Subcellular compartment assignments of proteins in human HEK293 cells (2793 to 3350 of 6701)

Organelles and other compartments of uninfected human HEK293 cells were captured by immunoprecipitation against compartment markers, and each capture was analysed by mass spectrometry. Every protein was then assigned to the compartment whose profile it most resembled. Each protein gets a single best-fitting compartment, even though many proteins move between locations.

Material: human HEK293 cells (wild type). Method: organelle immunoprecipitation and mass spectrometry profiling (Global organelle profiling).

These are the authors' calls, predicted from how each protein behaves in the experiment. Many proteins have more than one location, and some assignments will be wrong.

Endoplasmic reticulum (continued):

| gene name | protein id |
| --- | --- |
| ZW10 | O43264 |

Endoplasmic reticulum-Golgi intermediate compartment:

| gene name | accession | note |
| --- | --- | --- |
| ARCN1 | P48444 |  |
| ARF4 | P18085 |  |
| B4DSQ5 | B4DSQ5 |  |
| BET1 | O15155 |  |
| CHPT1 | Q8WUD6 |  |
| COPA | P53621 |  |
| COPB1 | P53618 |  |
| COPB2 | H0YAC7 |  |
| COPE | O14579 |  |
| COPG1 | Q9Y678 |  |
| COPG2 | Q9UBF2 |  |
| COPZ1 | P61923 |  |
| DESI2 | Q9BSY9 | annotated in UniProt as cytoplasm |
| EGFL7 | Q9UHF1 | annotated in UniProt as secreted and extracellular space |
| ERGIC1 | Q969X5 |  |
| ERGIC3 | Q9Y282 |  |
| ERP44 | Q9BS26 |  |
| GPR89B/GPR89A | P0CG08 |  |
| IER3IP1 | Q9Y5U9 |  |
| LMAN1 | P49257 |  |
| LMAN2 | Q12907 |  |
| LMAN2L | Q9H0V9 |  |
| LYSMD3 | Q7Z3D4 |  |
| MCFD2 | Q8NI22 |  |
| METTL9 | Q9H1A3 |  |
| MTMR14 | Q8NCE2 | annotated in UniProt as cytoplasm |
| MTMR4 | Q9NYA4 | annotated in UniProt as early endosome membrane and recycling endosome membrane |
| PIGG | Q5H8A4 |  |
| RAB18 | Q9NP72 |  |
| RAB3B | P20337 |  |
| RAB3GAP1 | Q15042 |  |
| RAB3GAP2 | Q9H2M9 |  |
| RABL3 | Q5HYI8 |  |
| RER1 | O15258 |  |
| SAR1A | Q9NR31 |  |
| SAR1B | Q9Y6B6 |  |
| SCAP | Q12770 |  |
| SCFD1 | Q8WVM8 |  |
| SEC22B | I1VE18 |  |
| SEC24A | O95486 |  |
| SEC24D | O94855 |  |
| SEC31A | O94979 |  |
| SLC39A11 | Q8N1S5 |  |
| SREBF2 | Q12772 |  |
| TMED1 | Q13445 |  |
| TMED10 | P49755 |  |
| TMED2 | Q15363 |  |
| TMED4 | Q7Z7H5 |  |
| TMED5 | Q9Y3A6 |  |
| TMED9 | Q9BVK6 |  |
| TRIM27 | P14373 | annotated in UniProt as nucleus and cytoplasm |
| TRIM4 | Q9C037 | annotated in UniProt as cytoplasm |
| YIF1B | Q5BJH7 |  |
| YIPF5 | Q969M3 |  |

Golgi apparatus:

| symbol | accession | note |
| --- | --- | --- |
| A8KAL2 | A8KAL2 |  |
| ANKRD40 | Q6AI12 |  |
| ARF5 | P84085 |  |
| ARFGAP3 | Q9NP61 |  |
| ARFRP1 | Q13795 |  |
| ARL1 | P40616 |  |
| ARL5B | Q96KC2 |  |
| ARMH3 | Q5T2E6 |  |
| ATP2C1 | P98194 |  |
| B3GALT6 | Q96L58 |  |
| B3GAT3 | O94766 |  |
| B3KMW0 | B3KMW0 |  |
| B4DL98 | B4DL98 |  |
| B4DYI0 | B4DYI0 |  |
| B4E1J2 | B4E1J2 |  |
| B4E2F3 | B4E2F3 |  |
| B4GALT1 | P15291 |  |
| B4GALT3 | O60512 |  |
| B4GALT5 | O43286 |  |
| B4GALT7 | Q9UBV7 |  |
| B4GAT1 | O43505 |  |
| BET1L | Q9NYM9 |  |
| BLZF1 | Q9H2G9 |  |
| BPNT2 | Q9NX62 |  |
| BSDC1 | Q9NW68 |  |
| BTBD2 | Q9BX70 | annotated in UniProt as cytoplasm |
| C1GALT1 | Q9NS00 |  |
| C22orf9 | Q8IUY4 |  |
| CANT1 | Q8WVQ1 |  |
| CERT1 | Q9Y5P4 |  |
| CHPF | Q8IZ52 |  |
| CHPF2 | Q9P2E5 |  |
| CHST14 | Q8NCH0 |  |
| CHSY1 | Q86X52 |  |
| CLEC16A | Q2KHT3 | annotated in UniProt as endosome membrane and lysosome |
| CLSTN1 | O94985 |  |
| COG1 | Q8WTW3 |  |
| COG2 | Q14746 |  |
| COG3 | Q96JB2 |  |
| COG4 | J3KNI1 |  |
| COG5 | Q9UP83 |  |
| COG6 | Q9Y2V7 |  |
| COG7 | P83436 |  |
| COG8 | Q96MW5 |  |
| CST3 | P01034 | annotated in UniProt as secreted |
| CUX1 | A0A2R8Y852 |  |
| CYB561D2 | O14569 | annotated in UniProt as endoplasmic reticulum and cytoplasmic vesicle membrane |
| DIPK1A | Q5T7M9 | annotated in UniProt as endoplasmic reticulum |
| DIPK2A | Q8NDZ4 |  |
| DSE | Q9UL01 |  |
| DYM | Q7RTS9 |  |
| EBAG9 | O00559 |  |
| ERGIC2 | Q96RQ1 |  |
| EXTL2 | Q9UBQ6 | annotated in UniProt as endoplasmic reticulum and secreted |
| EXTL3 | O43909 |  |
| FAM114A2 | Q9NRY5 |  |
| FAM20B | O75063 |  |
| FAM3A | P98173 | annotated in UniProt as secreted |
| FAM3C | Q92520 | annotated in UniProt as secreted and cytoplasmic vesicle |
| FHIP2A | Q5W0V3 |  |
| FKRP | Q9H9S5 |  |
| FUT8 | Q9BYC5 |  |
| GALNT1 | Q10472 |  |
| GALNT12 | Q8IXK2 |  |
| GALNT2 | Q10471 |  |
| GALNT4 | Q8N4A0 |  |
| GALNT6 | Q8NCL4 |  |
| GALNT7 | Q86SF2 |  |
| GCC1 | Q96CN9 |  |
| GCC2 | Q8IWJ2 |  |
| GINM1 | Q9NU53 |  |
| GLB1L2 | Q8IW92 | annotated in UniProt as secreted |
| GLCE | O94923 |  |
| GLT8D1 | Q68CQ7 |  |
| GNPTG | Q9UJJ9 |  |
| GOLGA2 | Q08379 |  |
| GOLGA3 | Q08378 |  |
| GOLGA4 | Q13439 |  |
| GOLGA5 | Q8TBA6 |  |
| GOLGB1 | E7EU81 |  |
| GOLIM4 | O00461 |  |
| GOLM2 | Q6P4E1 |  |
| GOLPH3 | Q9H4A6 |  |
| GOLPH3L | Q9H4A5 |  |
| GOLT1B | Q9Y3E0 |  |
| GORASP1 | Q9BQQ3 |  |
| GORASP2 | Q9H8Y8 |  |
| GOSR1 | O95249 |  |
| GOSR2 | O14653 |  |
| GPR107 | G5E994 |  |
| GPR108 | Q9NPR9 |  |
| HOOK2 | Q96ED9 |  |
| HS2ST1 | Q7LGA3 |  |
| IFT20 | Q8IY31 |  |
| IGFBP2 | P18065 | annotated in UniProt as secreted |
| KDELR1 | P24390 |  |
| KIAA2013 | Q8IYS2 |  |
| LTBP1 | Q14766 | annotated in UniProt as secreted and extracellular space |
| MAN1A1 | P33908 |  |
| MAN1A2 | O60476 |  |
| MAN1B1 | Q9UKM7 | annotated in UniProt as endoplasmic reticulum |
| MAN2A1 | Q16706 |  |
| MANEA | Q5SRI9 |  |
| MANEAL | Q5VSG8 |  |
| MFSD5 | Q6N075 | annotated in UniProt as cell membrane |
| MGAT1 | P26572 |  |
| MGAT2 | Q10469 |  |
| MGAT4B | Q9UQ53 |  |
| MGAT5 | Q09328 |  |
| MTMR3 | Q13615 | annotated in UniProt as cytoplasm and cytosol |
| NAA60 | Q9H7X0 |  |
| NDST1 | P52848 |  |
| NIPA2 | Q8N8Q9 | annotated in UniProt as cell membrane and early endosome |
| NOTCH3 | Q9UM47 | annotated in UniProt as cell membrane and nucleus |
| NUCB1 | Q02818 |  |
| NUCB2 | P80303 |  |
| PGAP2 | Q9UHJ9 |  |
| PLAT | P00750 | annotated in UniProt as secreted and extracellular space |
| PLEKHA3 | Q9HB20 |  |
| PLEKHA8 | Q96JA3 |  |
| POMGNT1 | Q8WZA1 |  |
| PPM1L | Q5SGD2 |  |
| PRRC1 | Q96M27 |  |
| PXYLP1 | Q8TE99 |  |
| QSOX2 | Q6ZRP7 |  |
| RAB1A | P62820 |  |
| RAB1B | Q9H0U4 | annotated in UniProt as cytoplasm and membrane |
| RAB2A | P61019 |  |
| RAB30 | Q15771 |  |
| RAB3A | P20336 | annotated in UniProt as cytoplasm and cytosol |
| RAB6A | Q6FGX3 |  |
| RABAC1 | Q9UI14 |  |
| RFNG | Q9Y644 |  |
| RHBDD2 | Q6NTF9 |  |
| RNF121 | Q9H920 | annotated in UniProt as endoplasmic reticulum |
| RNFT1 | Q5M7Z0 | annotated in UniProt as endoplasmic reticulum |
| SACM1L | Q9NTJ5 |  |
| SDF4 | Q9BRK5 |  |
| SEC22A | Q96IW7 | annotated in UniProt as endoplasmic reticulum |
| SEC23A | Q15436 | annotated in UniProt as cytoplasmic vesicle and copii-coated vesicle membrane |
| SEC23B | Q15437 | annotated in UniProt as cytoplasmic vesicle and copii-coated vesicle membrane |
| SEC23IP | Q9Y6Y8 | annotated in UniProt as cytoplasmic vesicle and copii-coated vesicle membrane |
| SEC24B | O95487 | annotated in UniProt as cytoplasmic vesicle and copii-coated vesicle membrane |
| SEC24C | P53992 | annotated in UniProt as cytoplasmic vesicle and copii-coated vesicle membrane |
| SFT2D3 | Q587I9 |  |
| SLC30A5 | Q8TAD4 |  |
| SLC30A6 | Q6NXT4 |  |
| SLC30A7 | Q8NEW0 |  |
| SLC35A1 | P78382 |  |
| SLC35A2 | P78381 |  |
| SLC35B2 | Q8TB61 |  |
| SLC35E1 | Q96K37 |  |
| SLC38A10 | Q9HBR0 |  |
| STMN3 | Q9NZ72 |  |
| STX5 | Q13190 |  |
| TACC1 | O75410 | annotated in UniProt as cytoplasm and nucleus |
| TBC1D23 | Q9NUY8 |  |
| TM9SF1 | O15321 | annotated in UniProt as lysosome and cytoplasmic vesicle |
| TM9SF3 | Q9HD45 |  |
| TM9SF4 | Q92544 |  |
| TMED3 | Q9Y3Q3 |  |
| TMED7 | Q9Y3B3 |  |
| TMEM115 | Q12893 |  |
| TMEM165 | Q9HC07 |  |
| TMEM168 | Q9H0V1 | annotated in UniProt as nucleus |
| TMEM87B | Q96K49 |  |
| TMF1 | P82094 |  |
| TRAPPC6A | O75865 |  |
| TRIM32 | Q13049 | annotated in UniProt as cytoplasm and mitochondrion |
| TRIP11 | Q15643 |  |
| TSKU | Q8WUA8 | annotated in UniProt as secreted |
| UBIAD1 | Q9Y5Z9 |  |
| UNC50 | Q53HI1 |  |
| USO1 | O60763 |  |
| UXS1 | Q8NBZ7 |  |
| VPS13B | Q7Z7G8 |  |
| VPS13D | Q5THJ4 |  |
| VPS54 | Q9P1Q0 |  |
| WWOX | Q9NZC7 |  |
| XYLT2 | Q9H1B5 |  |
| YIF1A | O95070 |  |
| YIPF3 | Q9GZM5 |  |
| YIPF4 | Q9BSR8 |  |
| ZDHHC13 | Q8IUH4 |  |
| ZDHHC17 | H0YIK0 |  |
| ZDHHC3 | Q9NYG2 |  |
| ZFPL1 | O95159 |  |

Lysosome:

| symbol | protein id | note |
| --- | --- | --- |
| ABCA3 | Q99758 |  |
| ABCC10 | Q5T3U5 | annotated in UniProt as cell membrane and basolateral cell membrane |
| ACP2 | P11117 |  |
| AGA | P20933 |  |
| AKT1S1 | Q96B36 | annotated in UniProt as cytoplasm and cytosol |
| AP3B1 | O00203 | annotated in UniProt as cytoplasmic vesicle and clathrin-coated vesicle membrane |
| AP3M1 | Q9Y2T2 | annotated in UniProt as Golgi and cytoplasmic vesicle membrane |
| AP5B1 | Q2VPB7 |  |
| AP5M1 | Q9H0R1 |  |
| AP5S1 | Q9NUS5 |  |
| ARL8A | Q96BM9 |  |
| ARL8B | Q9NVJ2 |  |
| ARSA | P15289 |  |
| ASAH1 | Q13510 |  |
| ATP13A2 | Q9NQ11 |  |
| BLOC1S1 | P78537 |  |
| BLOC1S2 | Q6QNY1 |  |
| BORCS5 | Q969J3 |  |
| BORCS6 | Q96GS4 |  |
| BORCS7 | Q96B45 |  |
| BORCS8 | Q96FH0 |  |
| BRI3 | O95415 |  |
| C9orf72 | Q96LT7 |  |
| CALCOCO2 | Q13137 | annotated in UniProt as cytoplasm and perinuclear region |
| CCZ1/CCZ1B | P86791 |  |
| CLCN7 | P51798 |  |
| CLN3 | Q13286 |  |
| CLN5 | O75503 |  |
| CPVL | Q9H3G5 |  |
| CREG1 | O75629 | annotated in UniProt as secreted |
| CTSA | P10619 |  |
| CTSB | P07858 |  |
| CTSC | P53634 |  |
| CTSD | P07339 |  |
| CTSH | P09668 |  |
| CTSL | P07711 |  |
| CTSV | O60911 |  |
| CTSZ | Q9UBR2 |  |
| DEF8 | Q6ZN54 |  |
| DENND11 | A4D1U4 |  |
| DNASE2 | O00115 |  |
| DRAM2 | Q6UX65 |  |
| ENPP4 | Q9Y6X5 | annotated in UniProt as cell membrane |
| FIG4 | Q92562 |  |
| FLOT1 | O75955 |  |
| FLOT2 | Q14254 |  |
| FTH1 | P02794 |  |
| FTL | P02792 |  |
| FUCA1 | P04066 |  |
| FUCA2 | Q9BTY2 | annotated in UniProt as secreted |
| FYCO1 | Q9BQS8 |  |
| GABARAP | O95166 | annotated in UniProt as cytoplasmic vesicle and autophagosome membrane |
| GALC | P54803 |  |
| GALNS | P34059 |  |
| GBA1 | P04062 |  |
| GDAP2 | Q9NXN4 |  |
| GGH | Q92820 |  |
| GIGYF1 | O75420 |  |
| GLA | P06280 |  |
| GLB1 | P16278 |  |
| GLMP | Q8WWB7 |  |
| GM2A | P17900 |  |
| GNS | P15586 |  |
| HEXA | Q9BVJ8 |  |
| HEXB | P07686 |  |
| HGS | O14964 |  |
| HGSNAT | Q68CP4 |  |
| IFI30 | P13284 |  |
| ITFG2 | Q969R8 |  |
| KLHL13 | A0A0C4DG80 |  |
| KLHL9 | Q9P2J3 |  |
| KPTN | Q9Y664 |  |
| KXD1 | Q9BQD3 |  |
| LAMP1 | P11279 |  |
| LAMP2 | H0YCG2 |  |
| LAMTOR1 | Q6IAA8 |  |
| LAMTOR3 | Q9UHA4 |  |
| LAMTOR4 | Q0VGL1 |  |
| LAMTOR5 | O43504 |  |
| LGMN | Q99538 |  |
| LIPA | P38571 |  |
| MAN2B2 | Q9Y2E5 | annotated in UniProt as secreted |
| MANBA | O00462 |  |
| MCOLN1 | Q9GZU1 |  |
| MFSD1 | Q9H3U5 |  |
| MFSD8 | Q8NHS3 |  |
| MLST8 | Q9BVC4 |  |
| MON1A | Q86VX9 |  |
| MON1B | Q7L1V2 |  |
| MTOR | P42345 |  |
| NBR1 | Q14596 |  |
| NDFIP1 | Q9BT67 |  |
| NEU1 | Q99519 |  |
| NHLRC3 | Q5JS37 | annotated in UniProt as secreted |
| NPC1 | O15118 |  |
| NPC2 | P61916 |  |
| NPRL2 | Q8WTW4 |  |
| NPRL3 | Q12980 |  |
| OSBPL1A | Q9BXW6 |  |
| OSTM1 | Q86WC4 |  |
| PIP4P1 | Q86T03 |  |
| PIP4P2 | Q8N4L2 |  |
| PLA2G15 | Q8NCC3 |  |
| PLBD2 | Q8NHP8 |  |
| PLD3 | Q8IV08 |  |
| PPT1 | P50897 |  |
| PPT2 | Q9UMR5 |  |
| PRCP | P42785 |  |
| PSAP | P07602 |  |
| Q59E90 | Q59E90 |  |
| Q6LAF9 | Q6LAF9 |  |
| RAB39A | Q14964 |  |
| RAB9B | Q9NP90 | annotated in UniProt as cell membrane and cytoplasmic vesicle |
| RMC1 | Q96DM3 |  |
| RNASET2 | O00584 |  |
| RNF13 | O43567 |  |
| RNF167 | Q9H6Y7 |  |
| RPTOR | Q8N122 |  |
| RRAGA | Q7L523 |  |
| RRAGC | Q9HB90 |  |
| SCARB2 | Q14108 |  |
| SCPEP1 | Q9HB40 | annotated in UniProt as secreted |
| SDCBP | O00560 | annotated in UniProt as cell junction and focal adhesion |
| SIAE | Q9HAT2 |  |
| SLC15A4 | Q8N697 |  |
| SLC18B1 | Q6NT16 | annotated in UniProt as cytoplasmic vesicle and secretory vesicle membrane |
| SLC2A8 | Q9NY64 | annotated in UniProt as cell membrane and cytoplasmic vesicle membrane |
| SLC35F6 | Q8N357 |  |
| SLC36A1 | Q7Z2H8 |  |
| SLC38A7 | Q9NVC3 |  |
| SLC38A9 | Q8NBW4 |  |
| SLC39A1 | Q9NY26 | annotated in UniProt as cell membrane and endoplasmic reticulum |
| SMCR8 | Q8TEV9 | annotated in UniProt as cytoplasm and nucleus |
| SMPDL3A | Q92484 | annotated in UniProt as secreted |
| SNAPIN | O95295 |  |
| SNX11 | Q9Y5W9 |  |
| SPG11 | Q96JI7 | annotated in UniProt as cytoplasm and cytosol |
| SPNS1 | H3BMF4 |  |
| STARD3 | J3QLM1 |  |
| STARD3NL | O95772 |  |
| STK11IP | Q8N1F8 | annotated in UniProt as cytoplasm |
| SZT2 | Q5T011 |  |
| TAX1BP1 | Q86VP1 | annotated in UniProt as cytoplasm and mitochondrion |
| TM7SF3 | Q9NS93 | annotated in UniProt as cell membrane |
| TMEM175 | Q9BSA9 |  |
| TMEM179B | Q7Z7N9 |  |
| TMEM184C | Q9NVA4 |  |
| TMEM192 | Q8IY95 |  |
| TOLLIP | Q9H0E2 |  |
| TOM1 | O60784 |  |
| TPP1 | O14773 |  |
| TSPAN10 | Q9H1Z9 | annotated in UniProt as cell membrane |
| TSPAN3 | O60637 |  |
| TTYH3 | Q9C0H2 | annotated in UniProt as cell membrane |
| UVRAG | Q9P2Y5 |  |
| VPS11 | Q9H270 |  |
| VPS16 | Q9H269 |  |
| VPS18 | Q9P253 |  |
| VPS33A | Q96AX1 |  |
| VPS39 | Q96JC1 |  |
| VPS41 | P49754 |  |
| WDR24 | Q96S15 |  |
| WDR41 | Q9HAD4 | annotated in UniProt as cytoplasm |
| ZFYVE26 | Q68DK2 | annotated in UniProt as cytoplasm and cytoskeleton |

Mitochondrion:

| gene or accession | accession | note |
| --- | --- | --- |
| A0A384MDZ8 | A0A384MDZ8 |  |
| A8K0P2 | A8K0P2 |  |
| A8K4V4 | A8K4V4 |  |
| A8K575 | A8K575 |  |
| A8K6S3 | A8K6S3 |  |
| A8K6Z0 | A8K6Z0 |  |
| A8K948 | A8K948 |  |
| AARS2 | Q5JTZ9 |  |
| AASS | Q9UDR5 |  |
| ABAT | P80404 |  |
| ABCB10 | Q9NRK6 |  |
| ABCB7 | O75027 |  |
| ABCB8 | Q9NUT2 |  |
| ABHD10 | Q9NUJ1 |  |
| ABHD11 | Q8NFV4 |  |
| ABHD18 | Q0P651 | annotated in UniProt as secreted |
| ACAA2 | P42765 |  |
| ACAD10 | Q6JQN1 |  |
| ACAD8 | Q9UKU7 |  |
| ACAD9 | Q9H845 |  |
| ACADM | P11310 |  |
| ACADS | P16219 |  |
| ACADSB | P45954 |  |
| ACADVL | P49748 |  |
| ACAT1 | P24752 |  |
| ACO2 | A0A7I2V586 |  |
| ACOT13 | Q9NPJ3 |  |
| ACOT2 | P49753 |  |
| ACOT9 | Q9Y305 |  |
| ACP6 | Q9NPH0 |  |
| ACSF2 | Q96CM8 |  |
| ACSF3 | Q4G176 |  |
| ACSS1 | Q9NUB1 |  |
| ACSS3 | Q9H6R3 |  |
| ADCK1 | Q86TW2 |  |
| ADO | Q96SZ5 |  |
| ADPRS | Q9NX46 |  |
| AFG1L | Q8WV93 |  |
| AFG3L2 | Q9Y4W6 |  |
| AGK | Q53H12 |  |
| AGPAT5 | Q9NUQ2 |  |
| AIFM1 | O95831 |  |
| AK2 | P54819 |  |
| AK3 | Q9UIJ7 |  |
| AK4 | P27144 |  |
| AKAP1 | Q92667 |  |
| AKR7A2 | O43488 |  |
| ALAS1 | P13196 |  |
| ALDH18A1 | P54886 |  |
| ALDH1B1 | P30837 |  |
| ALDH1L1 | O75891 | annotated in UniProt as cytoplasm and cytosol |
| ALDH1L2 | Q3SY69 |  |
| ALDH2 | P05091 |  |
| ALDH4A1 | P30038 |  |
| ALDH5A1 | P51649 |  |
| ALDH6A1 | Q02252 |  |
| ALDH7A1 | P49419 |  |
| ALDH9A1 | P49189 | annotated in UniProt as cytoplasm and cytosol |
| ALKBH1 | H0YJF3 |  |
| ALKBH7 | Q9BT30 |  |
| ANGEL2 | Q5VTE6 |  |
| ANTKMT | Q9BQD7 |  |
| APOO | Q9BUR5 |  |
| APOOL | Q6UXV4 |  |
| ARG2 | P78540 |  |
| ARL10 | Q8N8L6 |  |
| ARL2 | P36404 |  |
| ARMC1 | Q9NVT9 |  |
| ARMC10 | Q8N2F6 |  |
| ARMCX3 | Q9UH62 |  |
| ATAD1 | Q8NBU5 |  |
| ATAD3A | Q9NVI7 |  |
| ATAD3B | Q5T9A4 |  |
| ATP5F1A | P25705 |  |
| ATP5F1B | P06576 |  |
| ATP5F1C | P36542 |  |
| ATP5F1D | P30049 |  |
| ATP5F1E | P56381 |  |
| ATP5IF1 | Q9UII2 |  |
| ATP5ME | P56385 |  |
| ATP5MF | P56134 |  |
| ATP5MG | O75964 |  |
| ATP5MK | Q96IX5 |  |
| ATP5PB | P24539 |  |
| ATP5PD | O75947 |  |
| ATP5PF | P18859 |  |
| ATP5PO | P48047 |  |
| ATP6 | H9SBL6 |  |
| ATPAF1 | Q5TC12 |  |
| ATPAF2 | Q8N5M1 |  |
| AUH | Q13825 |  |
| B2R6J3 | B2R6J3 |  |
| B2R6Y2 | B2R6Y2 |  |
| B3KM58 | B3KM58 |  |
| B3KT00 | B3KT00 |  |
| B3KT81 | B3KT81 |  |
| B3KTT6 | B3KTT6 |  |
| B4DH07 | B4DH07 |  |
| B4DKR1 | B4DKR1 |  |
| B4DL14 | B4DL14 |  |
| B4DLN1 | B4DLN1 |  |
| B4DM08 | B4DM08 |  |
| B4DN54 | B4DN54 |  |
| B7Z532 | B7Z532 |  |
| BAK1 | Q16611 |  |
| BAX | Q07812 |  |
| BBC3 | Q9BXH1 |  |
| BCAT2 | O15382 |  |
| BCKDHB | P21953 |  |
| BCKDK | O14874 |  |
| BCL2L1 | Q07817 |  |
| BCL2L13 | Q9BXK5 |  |
| BCS1L | Q9Y276 |  |
| BDH1 | Q02338 |  |
| BNIP3L | O60238 |  |
| BOLA3 | Q53S33 |  |
| BPHL | Q86WA6 |  |
| C1QBP | Q07021 |  |
| C3orf33 | Q6P1S2 | annotated in UniProt as membrane and secreted |
| C8orf82 | Q6P1X6 |  |
| CARS2 | Q9HA77 |  |
| CBR1 | P16152 | annotated in UniProt as cytoplasm |
| CBR4 | Q8N4T8 |  |
| CCDC127 | Q96BQ5 |  |
| CCDC51 | Q96ER9 |  |
| CCDC90B | Q9GZT6 |  |
| CDK5RAP1 | Q96SZ6 |  |
| CENPF | P49454 | annotated in UniProt as cytoplasm and perinuclear region |
| CHCHD1 | Q96BP2 |  |
| CHCHD10 | Q8WYQ3 |  |
| CHCHD2 | Q9Y6H1 |  |
| CHCHD3 | Q9NX63 |  |
| CHCHD4 | Q8N4Q1 |  |
| CHCHD6 | Q9BRQ6 |  |
| CHDH | Q8NE62 |  |
| CISD1 | Q9NZ45 |  |
| CKMT1A | P12532 |  |
| CLPB | Q9H078 |  |
| CLPP | Q16740 |  |
| CLPX | O76031 |  |
| CLYBL | Q8N0X4 |  |
| CMC1 | Q7Z7K0 |  |
| CMC2 | Q9NRP2 |  |
| CMC4 | P56277 |  |
| COA1 | Q9GZY4 |  |
| COA3 | Q9Y2R0 |  |
| COA4 | Q9NYJ1 |  |
| COA6 | Q5JTJ3 |  |
| COA7 | Q96BR5 |  |
| COASY | Q13057 |  |
| COMTD1 | Q86VU5 | annotated in UniProt as membrane |
| COQ3 | Q9NZJ6 |  |